**Serine/threonine-protein phosphatase (CTHT_0067500), Chaetomium thermophilum**

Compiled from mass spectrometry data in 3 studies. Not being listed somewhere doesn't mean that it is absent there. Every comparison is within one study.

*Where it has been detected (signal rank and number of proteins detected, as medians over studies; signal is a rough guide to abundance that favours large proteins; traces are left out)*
* mycelium: rank 360 of 3700 (1 study)
* cultured cells: rank 700 of 5000 (1 study)

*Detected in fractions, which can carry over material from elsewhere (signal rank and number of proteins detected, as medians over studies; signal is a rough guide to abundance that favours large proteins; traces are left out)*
* cultured cells, high-molecular-weight SEC fractions: rank 310 of 3000 (1 study)